## MYBPC1 (MYBPC1 protein), Bos taurus [A6QP89]

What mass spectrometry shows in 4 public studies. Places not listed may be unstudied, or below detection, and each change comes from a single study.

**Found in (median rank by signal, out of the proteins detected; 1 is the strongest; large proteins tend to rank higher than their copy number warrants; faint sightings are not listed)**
  longissimus thoracis muscle	rank 27 of 600 (1 study)
  skeletal muscle	rank 42 of 580 (2 studies, 27 to 56)

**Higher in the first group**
  conventional differentiation medium vs undifferentiated myoblasts in myoblast medium [primary bovine myoblast lines derived from skeletal muscle and expanded in culture]: 2.7× (n=2)